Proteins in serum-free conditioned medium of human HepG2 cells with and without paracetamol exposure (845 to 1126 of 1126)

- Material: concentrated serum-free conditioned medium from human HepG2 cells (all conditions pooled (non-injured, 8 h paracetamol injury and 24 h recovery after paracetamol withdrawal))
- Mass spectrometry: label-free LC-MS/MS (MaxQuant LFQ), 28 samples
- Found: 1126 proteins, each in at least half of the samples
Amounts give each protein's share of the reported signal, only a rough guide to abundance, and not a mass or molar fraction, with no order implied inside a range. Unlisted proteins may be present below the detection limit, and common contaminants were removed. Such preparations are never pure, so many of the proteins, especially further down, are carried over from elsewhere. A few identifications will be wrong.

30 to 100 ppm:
- ATP-binding cassette sub-family E member 1 (ABCE1)
- ATP-binding cassette sub-family F member 1 (ABCF1)
- Palmitoyl-protein thioesterase ABHD10, mitochondrial (ABHD10)
- Short/branched chain specific acyl-CoA dehydrogenase, mitochondrial (ACADSB)
- Golgi resident protein GCP60 (ACBD3)
- Aconitate hydratase, mitochondrial (ACO2)
- Acetyl-coenzyme A synthetase 2-like, mitochondrial (ACSS1)
- ADP-ribosylhydrolase ARH3 (ADPRS)
- Adenylosuccinate synthetase isozyme 2 (ADSS2)
- N(4)-(beta-N-acetylglucosaminyl)-L-asparaginase (AGA)
- Agrin (AGRN)
- Apoptosis-inducing factor 1, mitochondrial (AIFM1)
- A-kinase anchor protein 12 (AKAP12)
- CD166 antigen (ALCAM)
- Aldehyde dehydrogenase X, mitochondrial (ALDH1B1)
- Cytosolic 10-formyltetrahydrofolate dehydrogenase (ALDH1L1)
- 4-trimethylaminobutyraldehyde dehydrogenase (ALDH9A1)
- Apolipoprotein A-V (APOA5)
- Tether containing UBX domain for GLUT4 (ASPSCR1)
- Isoaspartyl peptidase/L-asparaginase (ASRGL1)
- V-type proton ATPase subunit C 1 (ATP6V1C1)
- Ataxin-2-like protein (ATXN2L)
- BAG family molecular chaperone regulator 2 (BAG2)
- Branched-chain-amino-acid aminotransferase, cytosolic (BCAT1)
- Complement component C8 gamma chain (C8G)
- Calumenin (CALU)
- Calnexin (CANX)
- Calpain-1 catalytic subunit (CAPN1)
- Histone-arginine methyltransferase CARM1 (CARM1)
- Cysteine--tRNA ligase, cytoplasmic (CARS1)
- Caspase-8 (CASP8)
- Calpastatin (CAST)
- Cell cycle and apoptosis regulator protein 2 (CCAR2)
- Cell division cycle 5-like protein (CDC5L)
- Creatine kinase B-type (CKB)
- Clathrin interactor 1 (CLINT1)
- 2',3'-cyclic-nucleotide 3'-phosphodiesterase (CNP)
- Protein canopy homolog 2 (CNPY2)
- COP9 signalosome complex subunit 2 (COPS2)
- COP9 signalosome complex subunit 4 (COPS4)
- COP9 signalosome complex subunit 7b (COPS7B)
- Coatomer subunit zeta-1 (COPZ1)
- Coronin-1B (CORO1B)
- Carboxypeptidase B2 (CPB2)
- Carboxypeptidase Q (CPQ)
- Cleavage and polyadenylation specificity factor subunit 6 (CPSF6)
- Cytokine receptor-like factor 1 (CRLF1)
- Catenin alpha-1 (CTNNA1)
- Aspartate--tRNA ligase, cytoplasmic (DARS1)
- Drebrin-like protein (DBNL)
- m7GpppX diphosphatase (DCPS)
- Dynactin subunit 1 (DCTN1)
- ATP-dependent RNA helicase DDX1 (DDX1)
- Probable ATP-dependent RNA helicase DDX6 (DDX6)
- Deoxyribose-phosphate aldolase (DERA)
- DNA fragmentation factor subunit alpha (DFFA)
- ATP-dependent RNA helicase DHX15 (DHX15)
- Disks large homolog 1 (DLG1)
- DnaJ homolog subfamily A member 1 (DNAJA1)
- DnaJ homolog subfamily C member 3 (DNAJC3)
- DnaJ homolog subfamily C member 8 (DNAJC8)
- Desmocollin-2 (DSC2)
- Desmoplakin (DSP)
- Thymidylate kinase (DTYMK)
- Cytoplasmic dynein 1 heavy chain 1 (DYNC1H1)
- EGF-containing fibulin-like extracellular matrix protein 1 (EFEMP1)
- EF-hand domain-containing protein D2 (EFHD2)
- Eukaryotic translation initiation factor 2A (EIF2A)
- Eukaryotic translation initiation factor 3 subunit A (EIF3A)
- Eukaryotic translation initiation factor 3 subunit E (EIF3E)
- Eukaryotic translation initiation factor 3 subunit I (EIF3I)
- Eukaryotic translation initiation factor 3 subunit L (EIF3L)
- Eukaryotic translation initiation factor 3 subunit M (EIF3M)
- Eukaryotic initiation factor 4A-III (EIF4A3)
- Eukaryotic translation initiation factor 4E (EIF4E)
- Eukaryotic translation initiation factor 4 gamma 1 (EIF4G1)
- Eukaryotic translation initiation factor 5 (EIF5)
- Band 4.1-like protein 2 (EPB41L2)
- Mammalian ependymin-related protein 1 (EPDR1)
- Ephrin type-B receptor 4 (EPHB4)
- Epidermal growth factor receptor kinase substrate 8-like protein 2 (EPS8L2)
- ERO1-like protein alpha (ERO1A)
- Electron transfer flavoprotein subunit alpha, mitochondrial (ETFA)
- Soluble lamin-associated protein of 75 kDa (FAM169A)
- Protein farnesyltransferase/geranylgeranyltransferase type-1 subunit alpha (FNTA)
- Extracellular matrix organizing protein FRAS1 (FRAS1)
- Follistatin (FST)
- Alpha-ketoglutarate-dependent dioxygenase FTO (FTO)
- Galactokinase (GALK1)
- 1,4-alpha-glucan-branching enzyme (GBE1)
- Glutamate--cysteine ligase catalytic subunit (GCLC)
- Glutamate--cysteine ligase regulatory subunit (GCLM)
- Rab GDP dissociation inhibitor alpha (GDI1)
- Golgi apparatus protein 1 (GLG1)
- GMP synthase [glutamine-hydrolyzing] (GMPS)
- Guanine nucleotide-binding protein G(I)/G(S)/G(T) subunit beta-1 (GNB1)
- Glypican-1 (GPC1)
- Host cell factor 1 (HCFC1)
- 3-hydroxyisobutyrate dehydrogenase, mitochondrial (HIBADH)
- Heterogeneous nuclear ribonucleoprotein U-like protein 2 (HNRNPUL2)
- Hypoxanthine-guanine phosphoribosyltransferase (HPRT1)
- 3-hydroxyacyl-CoA dehydrogenase type-2 (HSD17B10)
- Insulin-degrading enzyme (IDE)
- Insulin-like growth factor 2 mRNA-binding protein 3 (IGF2BP3)
- Insulin-like growth factor-binding protein 2 (IGFBP2)
- Importin-9 (IPO9)
- Ras GTPase-activating-like protein IQGAP1 (IQGAP1)
- Ras GTPase-activating-like protein IQGAP2 (IQGAP2)
- Ubiquitin-like protein ISG15 (ISG15)
- Inter-alpha-trypsin inhibitor heavy chain H4 (ITIH4)
- Inosine triphosphate pyrophosphatase (ITPA)
- Protein jagged-1 (JAG1)
- Kinesin light chain 4 (KLC4)
- Importin subunit alpha-1 (KPNA2)
- Kinectin (KTN1)
- Endoribonuclease LACTB2 (LACTB2)
- Laminin subunit beta-2 (LAMB2)
- La-related protein 1 (LARP1)
- Low-density lipoprotein receptor (LDLR)
- Galectin-1 (LGALS1)
- Leucine-rich PPR motif-containing protein, mitochondrial (LRPPRC)
- Leucine-rich repeat-containing protein 59 (LRRC59)
- Beta-mannosidase (MANBA)
- Mitogen-activated protein kinase 14 (MAPK14)
- Methionine--tRNA ligase, cytoplasmic (MARS1)
- Mannan-binding lectin serine protease 2 (MASP2)
- Matrin-3 (MATR3)
- Cell surface glycoprotein MUC18 (MCAM)
- DNA replication licensing factor MCM4 (MCM4)
- LRP chaperone MESD (MESD)
- Methionine aminopeptidase 1 (METAP1)
- Mannose-6-phosphate isomerase (MPI)
- Protein LYRIC (MTDH)
- MYG1 exonuclease (MYG1)
- N-alpha-acetyltransferase 50 (NAA50)
- Alpha-soluble NSF attachment protein (NAPA)
- Neogenin (NEO1)
- Deaminated glutathione amidase (NIT1)
- Neurolysin, mitochondrial (NLN)
- Vesicle-fusing ATPase (NSF)
- Cytosolic Fe-S cluster assembly factor NUBP1 (NUBP1)
- ADP-ribose pyrophosphatase, mitochondrial (NUDT9)
- Opioid growth factor receptor (OGFR)
- 5-oxoprolinase (OPLAH)
- Oxysterol-binding protein 1 (OSBP)
- Platelet-activating factor acetylhydrolase IB subunit beta (PAFAH1B1)
- Polyadenylate-binding protein-interacting protein 1 (PAIP1)
- Serine/threonine-protein kinase PAK 2 (PAK2)
- Poly [ADP-ribose] polymerase 1 (PARP1)
- Protein PBDC1 (PBDC1)
- Phosphoenolpyruvate carboxykinase [GTP], mitochondrial (PCK2)
- Proprotein convertase subtilisin/kexin type 6 (PCSK6)
- Chronophin (PDXP)
- Retrotransposon-derived protein PEG10 (PEG10)
- ATP-dependent 6-phosphofructokinase, liver type (PFKL)
- N-acetylmuramoyl-L-alanine amidase (PGLYRP2)
- Phosphopentomutase (PGM2)
- Phytanoyl-CoA hydroxylase-interacting protein-like (PHYHIPL)
- Phosphatidylinositol transfer protein beta isoform (PITPNB)
- Phospholipase A-2-activating protein (PLAA)
- Plectin (PLEC)
- Plasminogen (PLG)
- Inorganic pyrophosphatase 2, mitochondrial (PPA2)
- Amidophosphoribosyltransferase (PPAT)
- Peptidyl-prolyl cis-trans isomerase C (PPIC)
- Peptidyl-prolyl cis-trans isomerase D (PPID)
- Serine/threonine-protein phosphatase 5 (PPP5C)
- cAMP-dependent protein kinase type II-alpha regulatory subunit (PRKAR2A)
- DNA-dependent protein kinase catalytic subunit (PRKDC)
- Ribose-phosphate pyrophosphokinase 1 (PRPS1/PRPS1L1)
- 26S proteasome regulatory subunit 8 (PSMC5)
- 26S proteasome non-ATPase regulatory subunit 12 (PSMD12)
- 26S proteasome non-ATPase regulatory subunit 6 (PSMD6)
- 26S proteasome non-ATPase regulatory subunit 9 (PSMD9)
- Serine/threonine-protein phosphatase 2A activator (PTPA)
- Queuosine 5'-phosphate N-glycosylase/hydrolase (QNG1)
- Ras-related protein Rab-2A (RAB2A/RAB2B)
- mRNA export factor RAE1 (RAE1)
- RNA-binding protein Raly (RALY)
- Ran-binding protein 3 (RANBP3)
- Ran GTPase-activating protein 1 (RANGAP1)
- Protein RCC2 (RCC2)
- Rho-associated protein kinase 2 (ROCK2)
- Large ribosomal subunit protein eL6 (RPL6)
- Large ribosomal subunit protein eL8 (RPL7A)
- Large ribosomal subunit protein uL6 (RPL9)
- Small ribosomal subunit protein uS15 (RPS13)
- Small ribosomal subunit protein uS8 (RPS15A)
- Small ribosomal subunit protein uS9 (RPS16)
- Small ribosomal subunit protein eS25 (RPS25)
- Small ribosomal subunit protein eS1 (RPS3A)
- Small ribosomal subunit protein eS4, X isoform (RPS4X)
- Ribosomal protein S6 kinase alpha-3 (RPS6KA3)
- Small ribosomal subunit protein eS8 (RPS8)
- Reticulon-4 (RTN4)
- Scaffold attachment factor B1 (SAFB)
- Sec1 family domain-containing protein 1 (SCFD1)
- Sterol carrier protein 2 (SCP2)
- Syntenin-1 (SDCBP)
- Protein transport protein Sec24C (SEC24C)
- Semaphorin-3B (SEMA3B)
- Semaphorin-7A (SEMA7A)
- Septin-11 (SEPTIN11)
- Septin-7 (SEPTIN7)
- Splicing factor 3B subunit 1 (SF3B1)
- Splicing factor 3B subunit 2 (SF3B2)
- N-sulphoglucosamine sulphohydrolase (SGSH)
- Small glutamine-rich tetratricopeptide repeat-containing protein alpha (SGTA)
- Sedoheptulokinase (SHPK)
- Shootin-1 (SHTN1)
- Superkiller complex protein 8 (SKIC8)
- U1 small nuclear ribonucleoprotein A (SNRPA)
- U2 small nuclear ribonucleoprotein A' (SNRPA1)
- Beta-1-syntrophin (SNTB1)
- Sorting nexin-1 (SNX1)
- Sorting nexin-2 (SNX2)
- Sorting nexin-3 (SNX3)
- Sorting nexin-5 (SNX5)
- Kunitz-type protease inhibitor 1 (SPINT1)
- Signal transducer and activator of transcription 1-alpha/beta (STAT1)
- Double-stranded RNA-binding protein Staufen homolog 1 (STAU1)
- Succinate--CoA ligase [GDP-forming] subunit beta, mitochondrial (SUCLG2)
- FACT complex subunit SPT16 (SUPT16H)
- Transforming growth factor beta receptor type 3 (TGFBR3)
- Protein-glutamine gamma-glutamyltransferase 2 (TGM2)
- Tight junction protein 2 (TJP2)
- Transportin-1 (TNPO1)
- Thiopurine S-methyltransferase (TPMT)
- Tripeptidyl-peptidase 2 (TPP2)
- E3 ubiquitin/ISG15 ligase TRIM25 (TRIM25)
- Tubulin--tyrosine ligase-like protein 12 (TTLL12)
- Twinfilin-1 (TWF1)
- Alpha-taxilin (TXLNA)
- Ubiquitin-associated protein 2 (UBAP2)
- Ubiquitin carboxyl-terminal hydrolase isozyme L5 (UCHL5)
- Ubiquitin recognition factor in ER-associated degradation protein 1 (UFD1)
- Ubiquitin-fold modifier 1 (UFM1)
- General vesicular transport factor p115 (USO1)
- Ubiquitin carboxyl-terminal hydrolase 7 (USP7)
- von Willebrand factor C and EGF domain-containing protein (VWCE)
- Ribosome biogenesis protein WDR12 (WDR12)
- Methylosome protein WDR77 (WDR77)
- Xaa-Pro aminopeptidase 1 (XPNPEP1)
- Exportin-5 (XPO5)
- Xylulose kinase (XYLB)

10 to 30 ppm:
- Actin-like protein 6A (ACTL6A)
- Afadin (AFDN)
- Aldehyde oxidase (AOX1)
- AP-1 complex subunit gamma-1 (AP1G1)
- Sodium/potassium-transporting ATPase subunit alpha-1 (ATP1A1)
- Ataxin-10 (ATXN10)
- Cordon-bleu protein-like 1 (COBLL1)
- Cysteine-rich protein 2 (CRIP2)
- Cold shock domain-containing protein E1 (CSDE1)
- ATP-dependent RNA helicase DDX42 (DDX42)
- Oxaloacetate tautomerase FAHD2A, mitochondrial (FAHD2A/FAHD2B)
- Phenylalanine--tRNA ligase beta subunit (FARSB)
- Heat shock 70 kDa protein 4L (HSPA4L)
- Isoleucine--tRNA ligase, cytoplasmic (IARS1)
- Interferon regulatory factor 2-binding protein 2 (IRF2BP2)
- Lipoma-preferred partner (LPP)
- Latent-transforming growth factor beta-binding protein 3 (LTBP3)
- Lysosomal alpha-mannosidase (MAN2B1)
- Mannose-binding protein C (MBL2)
- DNA replication licensing factor MCM3 (MCM3)
- DNA replication licensing factor MCM6 (MCM6)
- NEDD8-activating enzyme E1 regulatory subunit (NAE1)
- Nicastrin (NCSTN)
- Nardilysin (NRDC)
- Alpha-parvin (PARVA)
- Na(+)/H(+) exchange regulatory cofactor NHE-RF3 (PDZK1/PDZK1P1)
- Pyruvate kinase PKLR (PKLR)
- Plexin-B2 (PLXNB2)
- Pseudouridylate synthase 7 homolog (PUS7)
- RNA-binding protein 4 (RBM4)
- U4/U6.U5 tri-snRNP-associated protein 1 (SART1)
- Vesicle-trafficking protein SEC22b (SEC22B)
- U5 small nuclear ribonucleoprotein 200 kDa helicase (SNRNP200)
- STAM-binding protein (STAMBP)
- Trans-Golgi network integral membrane protein 2 (TGOLN2)
- WD repeat-containing protein 5 (WDR5)

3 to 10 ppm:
- Transcription elongation regulator 1 (TCERG1)